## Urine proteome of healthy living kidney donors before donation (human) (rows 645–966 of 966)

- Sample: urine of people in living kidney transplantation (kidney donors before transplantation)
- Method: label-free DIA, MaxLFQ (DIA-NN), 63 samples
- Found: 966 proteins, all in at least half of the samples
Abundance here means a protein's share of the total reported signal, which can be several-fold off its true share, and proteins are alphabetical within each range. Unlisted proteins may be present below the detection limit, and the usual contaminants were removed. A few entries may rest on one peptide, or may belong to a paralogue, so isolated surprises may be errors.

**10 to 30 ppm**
- ABHD14B
- ACE2
- ACO1
- ACTR2
- ACTR3
- ADGRF5
- ADIPOQ
- AKR1A1
- ALDH7A1
- ALDH9A1
- ALPI
- ALPL
- ANG
- APOB
- APOC1
- ARF4
- ATP1B1
- ATP5F1A
- ATP5F1B
- ATP6V1E1
- B3GNT2
- BHMT2
- BID
- BPIFB1
- C11orf54
- C1R
- C2
- C5
- C6
- C8A
- CAB39
- CAB39L
- CADM3
- CAMP
- CAP1
- CAPN5
- CCT3
- CCT8
- CD163
- CD27
- CD276
- CD2AP
- CD47
- CD82
- CDH16
- CEACAM5
- CEACAM7
- CFHR1
- CFHR2
- CFL1
- CHMP3
- CLCA4
- CLEC5A
- CLEC7A
- CLTC
- CNDP1
- CNP
- COL12A1
- COL14A1
- COL3A1
- COLEC12
- COPB2
- CORO1B
- CPNE8
- CR1
- CRABP2
- CRIM1
- CRYL1
- CRYM
- CRYZ
- CSTB
- CTSA
- DCBLD2
- DCN
- DNASE2
- DNER
- DPYS
- EHD1
- EIF4A1
- EPDR1
- EPHX2
- EPS8L1
- ESAM
- EVPL
- F12
- FBLN2
- FBLN7
- FGFR2
- FLNA
- FLOT1
- FLOT2
- FLRT2
- FTCD
- FTH1
- GALNT18
- GBA1
- GLOD4
- GNAI1
- GNPDA1
- GOT2
- GSTM3
- GSTP1
- GUCA2A
- HPD
- HS6ST2
- HSPB1
- HTRA1
- IDUA
- IFT25
- IGFBP5
- IGHV3-64
- IGKJ1
- IL13RA1
- IMPA2
- INAFM2
- IQGAP1
- ITGA3
- ITGB1
- ITIH5
- KHK
- KIRREL1
- KIT
- KLK13
- KREMEN1
- KRT8
- LAMA5
- LAMB1
- LBP
- LCN2
- LGALS9/LGALS9B/LGALS9C
- LILRA1/LILRA3/LILRB1
- LILRA5
- LMNA
- LRP1
- LRRN4
- LTA4H
- LY6D
- LYN
- MAN2A1
- MEGF9
- MGAT5
- MMP8
- MUC20
- MXRA5
- MYOC
- NCR3LG1
- NFASC
- NHERF1
- NRP1
- NUCB1
- P4HB
- PCDH12
- PCDH19
- PDIA3
- PEBP4
- PGM1
- PKLR
- PLAUR
- PLS3
- PLXNB2
- PPIA
- PPIC
- PRG4
- PROS1
- PSMA1
- PSMA3
- PSMA4
- PSMA7
- PSME1
- PTER
- PTPRK
- PTPRO
- PVRIG
- PYGL
- RAB4A
- RAP2A/RAP2B/RAP2C
- RECK
- REG1B
- RETN
- RHOT2
- RRAS2
- SCIN
- SEMA4B
- SLAMF1
- SLC17A5
- SLC3A1
- SLPI
- SLURP2
- SMIM24
- SMPDL3A
- SMPDL3B
- SNAP23
- SORT1
- SPOCK2
- ST13/ST13P4/ST13P5
- SULF2
- SUSD5
- TKFC
- TKT
- TMED7
- TMPRSS11D
- TNFRSF14
- TP53I3
- TSPAN1
- TTN
- TUBB4B
- USP5
- VCAN
- VCL
- VDAC2
- VPS37D
- VWA1
- YES1
- YWHAB
- ZDHHC1

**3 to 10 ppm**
- ADGRG6
- ALAD
- ANXA10
- AOX1
- ARL15
- ARL8B
- ATP6V0A4
- ATP6V1H
- BASP1
- BCHE
- BLMH
- BSG
- C1S
- C8B
- C8G
- CALB1
- CAPG
- CC2D1A
- CD200
- CD81
- CEACAM1
- CLEC4G
- COL7A1
- CPA4
- CPB2
- CPD
- DAG1
- DDB1
- DPP3
- EEF1G
- EGFR
- ENG
- ENPP2
- EPHA4
- F9
- FAH
- FAM234A
- FAM3B
- FAM3C
- FASN
- FSTL3
- FURIN
- GGACT
- GHR
- GNA13
- GP2
- HGD
- HLA-A
- HPN
- HRAS
- HSPA4
- IGFBP6
- IGLV2-18
- IVL
- KIAA1549
- LANCL1
- LGMN
- MAN1C1
- MASP1
- MAT2A
- MFGE8
- MIEN1
- MOB1B/MOB1A
- MPST
- NIBAN2
- NOTCH3
- PACSIN3
- PCDH9
- PCYOX1
- PDGFRA
- PDXP
- PLCD1
- PRDX5
- PSMA6
- PTGFRN
- PTGR2
- PTPRF
- RAB35
- RBKS
- RENBP
- RNASE7
- RNPEP
- S100P
- SERPINB6
- SIRPB2
- SLC36A2
- SNX18
- STXBP2
- TCN1
- TCP1
- TFPI
- THBS4
- THSD7A
- TLN1
- TREH
- TSPAN8
- TXNL1
- UBE2N/UBE2NL
- VSIG4
- YWHAH

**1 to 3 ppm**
- ADGRL2
- ATP6V0A1
- MARCKS
- NRXN2
- PRKAR2A
- PTMA
- RO60